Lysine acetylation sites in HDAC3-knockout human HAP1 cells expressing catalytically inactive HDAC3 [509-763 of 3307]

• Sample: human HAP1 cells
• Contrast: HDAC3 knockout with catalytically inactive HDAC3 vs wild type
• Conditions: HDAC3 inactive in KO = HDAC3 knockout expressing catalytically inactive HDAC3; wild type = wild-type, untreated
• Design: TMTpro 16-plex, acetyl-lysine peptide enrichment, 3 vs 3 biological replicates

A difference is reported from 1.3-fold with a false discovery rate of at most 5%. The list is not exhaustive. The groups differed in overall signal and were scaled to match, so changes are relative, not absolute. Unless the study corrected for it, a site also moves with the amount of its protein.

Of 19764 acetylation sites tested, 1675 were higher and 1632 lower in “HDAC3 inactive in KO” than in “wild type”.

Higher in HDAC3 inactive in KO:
symbol,residue,protein_id,name,fold_change,q
SMARCA4,K94,P51532,SWI/SNF-related matrix-associated actin-dependent regulator of chromatin subfamily A member 4,1.9×,0.03
MATR3,K719,P43243,Matrin-3,1.9×,0.04
ANXA1,K262,P04083,Annexin A1,1.9×,0.007
UGGT1,K217,Q9NYU2,UDP-glucose:glycoprotein glucosyltransferase 1,1.9×,0.007
FUBP3,K32,Q96I24,Far upstream element-binding protein 3,1.9×,0.02
MECP2,K435,P51608,Methyl-CpG-binding protein 2,1.9×,0.02
BCL9L,K108,Q86UU0,B-cell CLL/lymphoma 9-like protein,1.9×,0.007
MDC1,K1740,Q14676,Mediator of DNA damage checkpoint protein 1,1.9×,0.004
NPM1,K257,P06748,Nucleophosmin,1.9×,0.007
HJURP,K354,Q8NCD3,Holliday junction recognition protein,1.9×,0.01
ARID3A,K461,Q99856,AT-rich interactive domain-containing protein 3A,1.9×,0.008
RAI1,K675,Q7Z5J4,Retinoic acid-induced protein 1,1.9×,0.01
RANBP2,K2165,P49792,E3 SUMO-protein ligase RanBP2,1.9×,0.01
ACSL4,K426,O60488,Long-chain-fatty-acid--CoA ligase 4,1.9×,0.01
SMARCC1,K588,Q92922,SWI/SNF complex subunit SMARCC1,1.9×,0.02
MYBBP1A,K158,Q9BQG0,Myb-binding protein 1A,1.9×,0.007
ZBTB2,K154,Q8N680,Zinc finger and BTB domain-containing protein 2,1.9×,0.01
PCGF2,K234,P35227,Polycomb group RING finger protein 2,1.9×,0.007
DDX18,K458,Q9NVP1,ATP-dependent RNA helicase DDX18,1.9×,0.04
CRABP2,K102,P29373,Cellular retinoic acid-binding protein 2,1.9×,0.01
TLN2,K1216,Q9Y4G6,Talin-2,1.9×,0.01
ZNF292,K2537,O60281,Zinc finger protein 292,1.9×,0.005
ZMYM3,K233,Q14202,Zinc finger MYM-type protein 3,1.9×,0.007
PDCD11,K515,Q14690,Protein RRP5 homolog,1.9×,0.007
ACSL4,K498,O60488,Long-chain-fatty-acid--CoA ligase 4,1.9×,0.007
SLC39A10,K60,Q9ULF5,Zinc transporter ZIP10,1.9×,0.01
AKAP8L,K395,Q9ULX6,A-kinase anchor protein 8-like,1.9×,0.01
FNDC3B,K193,Q53EP0,Fibronectin type III domain-containing protein 3B,1.9×,0.01
ATAD3B,K427,Q5T9A4,ATPase family AAA domain-containing protein 3B,1.9×,0.02
DAZAP1,K45,Q96EP5,DAZ-associated protein 1,1.9×,0.008
RAI1,K1100,Q7Z5J4,Retinoic acid-induced protein 1,1.9×,0.02
RSL1D1,K254,O76021,Ribosomal L1 domain-containing protein 1,1.9×,0.007
CSRP1,K8,P21291,Cysteine and glycine-rich protein 1,1.9×,0.02
VIM,K294,P08670,Vimentin,1.9×,0.007
QSER1,K978,Q2KHR3,Glutamine and serine-rich protein 1,1.9×,0.01
ZNF436,K276,Q9C0F3,Zinc finger protein 436,1.9×,0.02
SAFB,K83,Q15424,Scaffold attachment factor B1,1.9×,0.007
NPM1,K150,P06748,Nucleophosmin,1.9×,0.03
RIF1,K1021,Q5UIP0,Telomere-associated protein RIF1,1.9×,0.03
SMARCC1,K854,Q92922,SWI/SNF complex subunit SMARCC1,1.9×,0.01
LIMCH1,K867,Q9UPQ0,LIM and calponin homology domains-containing protein 1,1.9×,0.007
ARID1B,K1853,Q8NFD5,AT-rich interactive domain-containing protein 1B,1.9×,0.01
CHD7,K2941,Q9P2D1,Chromodomain-helicase-DNA-binding protein 7,1.9×,0.02
ZNF292,K674,O60281,Zinc finger protein 292,1.9×,0.03
UTP20,K320,O75691,Small subunit processome component 20 homolog,1.9×,0.01
ATXN2,K893,Q99700,Ataxin-2,1.9×,0.01
MDC1,K1835,Q14676,Mediator of DNA damage checkpoint protein 1,1.9×,0.01
NPM1,K32,P06748,Nucleophosmin,1.9×,0.007
ZNF48,K166,Q96MX3,Zinc finger protein 48,1.9×,0.02
MAK16,K296,Q9BXY0,Protein MAK16 homolog,1.9×,0.02
ANXA1,K97,P04083,Annexin A1,1.9×,0.009
MYH11,K1256,P35749,Myosin-11,1.9×,0.02
PUM3,K12,Q15397,Pumilio homolog 3,1.9×,0.03
CSRP1,K108,P21291,Cysteine and glycine-rich protein 1,1.9×,0.005
ANLN,K647,Q9NQW6,Anillin,1.9×,0.01
NEXN,K220,Q0ZGT2,Nexilin,1.9×,0.02
ARB2A,K226,Q8WUF8,Cotranscriptional regulator ARB2A,1.9×,0.03
NPM1,K212,P06748,Nucleophosmin,1.9×,0.01
NOP56,K333,O00567,Nucleolar protein 56,1.9×,0.006
WDR75,K281,Q8IWA0,WD repeat-containing protein 75,1.9×,0.02
SMCHD1,K1872,A6NHR9,Structural maintenance of chromosomes flexible hinge domain-containing protein 1,1.9×,0.007
GNL3,K242,Q9BVP2,Guanine nucleotide-binding protein-like 3,1.9×,0.007
RBM17,K327,Q96I25,Splicing factor 45,1.9×,0.01
CELF2,K141,O95319,CUGBP Elav-like family member 2,1.9×,0.007
VIM,K292,P08670,Vimentin,1.9×,0.007
HNRNPL,K264,P14866,Heterogeneous nuclear ribonucleoprotein L,1.9×,0.005
ZNF608,K1168,Q9ULD9,Zinc finger protein 608,1.9×,0.005
SKIL,K432,P12757,Ski-like protein,1.9×,0.03
NUP153,K718,P49790,Nuclear pore complex protein Nup153,1.9×,0.01
TTC1,K109,Q99614,Tetratricopeptide repeat protein 1,1.9×,0.01
UTP3,K12,Q9NQZ2,Something about silencing protein 10,1.9×,0.02
PHF3,K1706,Q92576,PHD finger protein 3,1.9×,0.01
CASP8AP2,K1165,Q9UKL3,CASP8-associated protein 2,1.8×,0.03
HJURP,K626,Q8NCD3,Holliday junction recognition protein,1.8×,0.008
SF3A2,K76,Q15428,Splicing factor 3A subunit 2,1.8×,0.01
TSPYL1,K156,Q9H0U9,Testis-specific Y-encoded-like protein 1,1.8×,0.005
SMARCC1,K792,Q92922,SWI/SNF complex subunit SMARCC1,1.8×,0.01
TXNDC5,K118,Q8NBS9,Thioredoxin domain-containing protein 5,1.8×,0.01
PUM3,K385,Q15397,Pumilio homolog 3,1.8×,0.007
DOT1L,K1240,Q8TEK3,"Histone-lysine N-methyltransferase, H3 lysine-79 specific",1.8×,0.01
TNFAIP8L2,K177,Q6P589,Tumor necrosis factor alpha-induced protein 8-like protein 2,1.8×,0.01
ANLN,K331,Q9NQW6,Anillin,1.8×,0.009
MYH10,K547,P35580,Myosin-10,1.8×,0.02
VIM,K188,P08670,Vimentin,1.8×,0.008
GATAD2A,K432,Q86YP4,Transcriptional repressor p66-alpha,1.8×,0.01
BRD4,K1153,O60885,Bromodomain-containing protein 4,1.8×,0.01
SIPA1L1,K1488,O43166,Signal-induced proliferation-associated 1-like protein 1,1.8×,0.04
VIM,K104,P08670,Vimentin,1.8×,0.009
ZMYM3,K1273,Q14202,Zinc finger MYM-type protein 3,1.8×,0.02
DNAJB4,K35,Q9UDY4,DnaJ homolog subfamily B member 4,1.8×,0.02
UTP20,K1726,O75691,Small subunit processome component 20 homolog,1.8×,0.03
BRD4,K346,O60885,Bromodomain-containing protein 4,1.8×,0.02
ZIC4,K202,Q8N9L1,Zinc finger protein ZIC 4,1.8×,0.005
CHD7,K2201,Q9P2D1,Chromodomain-helicase-DNA-binding protein 7,1.8×,0.01
ZDBF2,K892,Q9HCK1,DBF4-type zinc finger-containing protein 2,1.8×,0.04
CTDSPL2,K92,Q05D32,CTD small phosphatase-like protein 2,1.8×,0.02
BIRC5,K129,O15392,Baculoviral IAP repeat-containing protein 5,1.8×,0.02
MGA,K2698,Q8IWI9,MAX gene-associated protein,1.8×,0.01
WDR48,K121,Q8TAF3,WD repeat-containing protein 48,1.8×,0.007
GNL3,K108,Q9BVP2,Guanine nucleotide-binding protein-like 3,1.8×,0.007
ZNF687,K1032,Q8N1G0,Zinc finger protein 687,1.8×,0.03
SMARCD1,K228,Q96GM5,SWI/SNF-related matrix-associated actin-dependent regulator of chromatin subfamily D member 1,1.8×,0.02
LMNB2,K298,Q03252,Lamin-B2,1.8×,0.04
BRCA1,K1601,P38398,Breast cancer type 1 susceptibility protein,1.8×,0.02
RBBP5,K281,Q15291,Retinoblastoma-binding protein 5,1.8×,0.01
LPP,K176,Q93052,Lipoma-preferred partner,1.8×,0.01
GNL2,K303,Q13823,Nucleolar GTP-binding protein 2,1.8×,0.007
MYH10,K658,P35580,Myosin-10,1.8×,0.009
RLF,K1904,Q13129,Zinc finger protein Rlf,1.8×,0.02
PDCD11,K219,Q14690,Protein RRP5 homolog,1.8×,0.02
WDR75,K455,Q8IWA0,WD repeat-containing protein 75,1.8×,0.007
CHERP,K879,Q8IWX8,Calcium homeostasis endoplasmic reticulum protein,1.8×,0.02
MRPL39,K72,Q9NYK5,Large ribosomal subunit protein mL39,1.8×,0.01
S100A11,K55,P31949,Protein S100-A11,1.8×,0.01
NOLC1,K446,Q14978,Nucleolar and coiled-body phosphoprotein 1,1.8×,0.03
PML,K476,P29590,Protein PML,1.8×,0.006
LLPH,K67,Q9BRT6,Protein LLP homolog,1.8×,0.007
MATR3,K698,P43243,Matrin-3,1.8×,0.02
GTPBP4,K103,Q9BZE4,GTP-binding protein 4,1.8×,0.01
ZFP62,K223,Q8NB50,Zinc finger protein 62 homolog,1.8×,0.01
SNRNP40,K177,Q96DI7,U5 small nuclear ribonucleoprotein 40 kDa protein,1.8×,0.02
RANBP2,K1851,P49792,E3 SUMO-protein ligase RanBP2,1.8×,0.01
TP53,K132,P04637,Cellular tumor antigen p53,1.8×,0.009
SMARCC1,K818,Q92922,SWI/SNF complex subunit SMARCC1,1.8×,0.01
ZNF652,K599,Q9Y2D9,Zinc finger protein 652,1.8×,0.05
WDR3,K536,Q9UNX4,WD repeat-containing protein 3,1.8×,0.01
CSTF3,K426,Q12996,Cleavage stimulation factor subunit 3,1.8×,0.04
N4BP2,K826,Q86UW6,NEDD4-binding protein 2,1.8×,0.02

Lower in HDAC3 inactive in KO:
gene,site,accession,protein_name,fold_change,q
PGM2,K91,Q96G03,Phosphopentomutase,1.8×,0.007
DDT,K21,P30046,D-dopachrome decarboxylase,1.8×,0.01
GART,K866,P22102,Trifunctional purine biosynthetic protein adenosine-3,1.8×,0.008
PSMB1,K73,P20618,Proteasome subunit beta type-1,1.8×,0.01
H1-10,K195,Q92522,Histone H1.10,1.8×,0.04
DCK,K121,P27707,Deoxycytidine kinase,1.8×,0.02
SHMT1,K420,P34896,"Serine hydroxymethyltransferase, cytosolic",1.8×,0.01
SDHA,K624,P31040,"Succinate dehydrogenase [ubiquinone] flavoprotein subunit, mitochondrial",1.7×,0.01
ADK,K71,P55263,Adenosine kinase,1.7×,0.02
CSTB,K89,P04080,Cystatin-B,1.7×,0.007
IMPDH2,K293,P12268,Inosine-5'-monophosphate dehydrogenase 2,1.7×,0.007
HSPA1A,K100,P0DMV8,Heat shock 70 kDa protein 1A,1.7×,0.02
TLN1,K1068,Q9Y490,Talin-1,1.7×,0.008
SORD,K339,Q00796,Sorbitol dehydrogenase,1.7×,0.01
GABPB2,K341,Q8TAK5,GA-binding protein subunit beta-2,1.7×,0.02
LYPLA2,K190,O95372,Acyl-protein thioesterase 2,1.7×,0.02
GPI,K366,P06744,Glucose-6-phosphate isomerase,1.7×,0.007
WARS1,K111,P23381,"Tryptophan--tRNA ligase, cytoplasmic",1.7×,0.02
EMP2,K126,P54851,Epithelial membrane protein 2,1.7×,0.007
NF1,K1581,P21359,Neurofibromin,1.7×,0.02
DTYMK,K169,P23919,Thymidylate kinase,1.7×,0.007
CTH,K141,P32929,Cystathionine gamma-lyase,1.7×,0.02
EPRS1,K974,P07814,Bifunctional glutamate/proline--tRNA ligase,1.7×,0.006
MYG1,K267,Q9HB07,MYG1 exonuclease,1.7×,0.008
ENO1,K64,P06733,Alpha-enolase,1.7×,0.01
THG1L,K263,Q9NWX6,Probable tRNA(His) guanylyltransferase,1.7×,0.04
CAT,K38,P04040,Catalase,1.7×,0.007
BLVRA,K269,P53004,Biliverdin reductase A,1.7×,0.008
PDCD6IP,K312,Q8WUM4,Programmed cell death 6-interacting protein,1.7×,0.01
LRRC40,K363,Q9H9A6,Leucine-rich repeat-containing protein 40,1.7×,0.008
EIF2A,K37,Q9BY44,Eukaryotic translation initiation factor 2A,1.7×,0.03
HMGB3,K161,O15347,High mobility group protein B3,1.7×,0.007
MT1X,K51,P80297,Metallothionein-1X,1.7×,0.02
HMGB1,K127,P09429,High mobility group protein B1,1.7×,0.02
GLO1,K151,Q04760,Lactoylglutathione lyase,1.7×,0.02
BCL9,K171,O00512,B-cell CLL/lymphoma 9 protein,1.7×,0.02
DPYSL2,K254,Q16555,Dihydropyrimidinase-related protein 2,1.7×,0.02
ITPA,K56,Q9BY32,Inosine triphosphate pyrophosphatase,1.7×,0.009
PDCD5,K33,O14737,Programmed cell death protein 5,1.7×,0.03
HMBS,K128,P08397,Porphobilinogen deaminase,1.7×,0.01
QARS1,K309,P47897,Glutamine--tRNA ligase,1.7×,0.02
EIF3A,K742,Q14152,Eukaryotic translation initiation factor 3 subunit A,1.7×,0.02
ANP32E,K254,Q9BTT0,Acidic leucine-rich nuclear phosphoprotein 32 family member E,1.7×,0.02
MDH1,K298,P40925,"Malate dehydrogenase, cytoplasmic",1.7×,0.05
WDR5,K256,P61964,WD repeat-containing protein 5,1.7×,0.007
PRDX2,K119,P32119,Peroxiredoxin-2,1.7×,0.008
MBLAC2,K250,Q68D91,Acyl-coenzyme A thioesterase MBLAC2,1.7×,0.03
SMC4,K885,Q9NTJ3,Structural maintenance of chromosomes protein 4,1.7×,0.02
RRM1,K693,P23921,Ribonucleoside-diphosphate reductase large subunit,1.7×,0.02
PRDX2,K34,P32119,Peroxiredoxin-2,1.7×,0.01
APBA1,K479,Q02410,Amyloid-beta A4 precursor protein-binding family A member 1,1.7×,0.03
STMN1,K9,P16949,Stathmin,1.7×,0.007
MOB1A,K149,Q9H8S9,MOB kinase activator 1A,1.7×,0.03
ATP5ME,K34,P56385,"ATP synthase F(0) complex subunit e, mitochondrial",1.7×,0.03
TMEM18,K82,Q96B42,Transmembrane protein 18,1.7×,0.03
GOT2,K363,P00505,"Aspartate aminotransferase, mitochondrial",1.7×,0.01
RRM1,K590,P23921,Ribonucleoside-diphosphate reductase large subunit,1.7×,0.01
TST,K236,Q16762,Thiosulfate sulfurtransferase,1.7×,0.01
PSMB2,K169,P49721,Proteasome subunit beta type-2,1.7×,0.009
MINPP1,K396,Q9UNW1,Multiple inositol polyphosphate phosphatase 1,1.7×,0.03
AKR1B1,K86,P15121,Aldo-keto reductase family 1 member B1,1.7×,0.009
RRM1,K762,P23921,Ribonucleoside-diphosphate reductase large subunit,1.7×,0.01
STAT3,K685,P40763,Signal transducer and activator of transcription 3,1.7×,0.007
CKB,K304,P12277,Creatine kinase B-type,1.7×,0.01
ATP10D,K846,Q9P241,Phospholipid-transporting ATPase VD,1.7×,0.02
GSTO1,K110,P78417,Glutathione S-transferase omega-1,1.7×,0.02
LDHA,K14,P00338,L-lactate dehydrogenase A chain,1.7×,0.01
IMMT,K313,Q16891,MICOS complex subunit MIC60,1.7×,0.01
PPP2R2A,K396,P63151,Serine/threonine-protein phosphatase 2A 55 kDa regulatory subunit B alpha isoform,1.7×,0.02
ATP5ME,K55,P56385,"ATP synthase F(0) complex subunit e, mitochondrial",1.7×,0.008
WIPF3,K480,A6NGB9,WAS/WASL-interacting protein family member 3,1.7×,0.008
SRM,K194,P19623,Spermidine synthase,1.7×,0.04
HSPA5,K516,P11021,Endoplasmic reticulum chaperone BiP,1.7×,0.01
VPS35,K515,Q96QK1,Vacuolar protein sorting-associated protein 35,1.7×,0.008
CYC1,K310,P08574,"Cytochrome c1, heme protein, mitochondrial",1.7×,0.01
PGM3,K354,O95394,Phosphoacetylglucosamine mutase,1.7×,0.02
PA2G4,K20,Q9UQ80,Proliferation-associated protein 2G4,1.7×,0.01
ABCF2,K522,Q9UG63,ATP-binding cassette sub-family F member 2,1.7×,0.02
SET,K72,Q01105,Protein SET,1.7×,0.02
RPL22L1,K70,Q6P5R6,Ribosomal protein eL22-like,1.7×,0.007
SYTL4,K473,Q96C24,Synaptotagmin-like protein 4,1.7×,0.02
MRTFB,K276,Q9ULH7,Myocardin-related transcription factor B,1.7×,0.03
NAE1,K437,Q13564,NEDD8-activating enzyme E1 regulatory subunit,1.7×,0.03
ZC3HAV1L,K291,Q96H79,Zinc finger CCCH-type antiviral protein 1-like,1.7×,0.008
TRIAP1,K26,O43715,TP53-regulated inhibitor of apoptosis 1,1.7×,0.02
DCLK1,K232,O15075,Serine/threonine-protein kinase DCLK1,1.7×,0.03
NUCB1,K410,Q02818,Nucleobindin-1,1.7×,0.008
COBLL1,K1097,Q53SF7,Cordon-bleu protein-like 1,1.7×,0.02
VBP1,K59,P61758,Prefoldin subunit 3,1.7×,0.01
PBK,K64,Q96KB5,Lymphokine-activated killer T-cell-originated protein kinase,1.7×,0.009
MAT2B,K326,Q9NZL9,Methionine adenosyltransferase 2 subunit beta,1.7×,0.02
UAP1,K152,Q16222,UDP-N-acetylhexosamine pyrophosphorylase,1.7×,0.008
EEF1B2,K73,P24534,Elongation factor 1-beta,1.7×,0.01
CCT4,K489,P50991,T-complex protein 1 subunit delta,1.7×,0.008
EIF2A,K220,Q9BY44,Eukaryotic translation initiation factor 2A,1.7×,0.01
TWF1,K135,Q12792,Twinfilin-1,1.7×,0.01
KIF5B,K801,P33176,Kinesin-1 heavy chain,1.7×,0.01
RRM1,K770,P23921,Ribonucleoside-diphosphate reductase large subunit,1.7×,0.03
TPI1,K142,P60174,Triosephosphate isomerase,1.7×,0.02
ATOX1,K38,O00244,Copper transport protein ATOX1,1.7×,0.02
PSMB4,K201,P28070,Proteasome subunit beta type-4,1.7×,0.01
HMGB2,K147,P26583,High mobility group protein B2,1.7×,0.04
ARHGDIA,K178,P52565,Rho GDP-dissociation inhibitor 1,1.7×,0.01
SPTAN1,K227,Q13813,"Spectrin alpha chain, non-erythrocytic 1",1.7×,0.009
FAHD1,K142,Q6P587,"Oxaloacetate tautomerase FAHD1, mitochondrial",1.7×,0.02
IMMT,K427,Q16891,MICOS complex subunit MIC60,1.7×,0.02
AGL,K191,P35573,Glycogen debranching enzyme,1.7×,0.02
TBCA,K86,O75347,Tubulin-specific chaperone A,1.7×,0.02
EIF3A,K810,Q14152,Eukaryotic translation initiation factor 3 subunit A,1.7×,0.01
IDH3A,K177,P50213,"Isocitrate dehydrogenase [NAD] subunit alpha, mitochondrial",1.7×,0.007
TCEAL3,K99,Q969E4,Transcription elongation factor A protein-like 3,1.7×,0.02
IDH3A,K336,P50213,"Isocitrate dehydrogenase [NAD] subunit alpha, mitochondrial",1.7×,0.009
BLMH,K10,Q13867,Bleomycin hydrolase,1.7×,0.02
PTRHD1,K134,Q6GMV3,Putative peptidyl-tRNA hydrolase PTRHD1,1.7×,0.02
NDUFB6,K49,O95139,NADH dehydrogenase [ubiquinone] 1 beta subcomplex subunit 6,1.7×,0.02
SORBS3,K486,O60504,Vinexin,1.7×,0.02
TOMM34,K143,Q15785,Mitochondrial import receptor subunit TOM34,1.7×,0.03
TPI1,K175,P60174,Triosephosphate isomerase,1.7×,0.02
SMARCD3,K321,Q6STE5,SWI/SNF-related matrix-associated actin-dependent regulator of chromatin subfamily D member 3,1.7×,0.01
PSMA3,K52,P25788,Proteasome subunit alpha type-3,1.7×,0.03
TGM4,K522,P49221,Protein-glutamine gamma-glutamyltransferase 4,1.7×,0.01
HMGB3,K139,O15347,High mobility group protein B3,1.7×,0.01
NPEPPS,K730,P55786,Puromycin-sensitive aminopeptidase,1.7×,0.01
PPP5C,K141,P53041,Serine/threonine-protein phosphatase 5,1.7×,0.01
SMARCA2,K431,P51531,SWI/SNF-related matrix-associated actin-dependent regulator of chromatin subfamily A member 2,1.7×,0.01
GSTO1,K65,P78417,Glutathione S-transferase omega-1,1.7×,0.009
USP5,K476,P45974,Ubiquitin carboxyl-terminal hydrolase 5,1.7×,0.01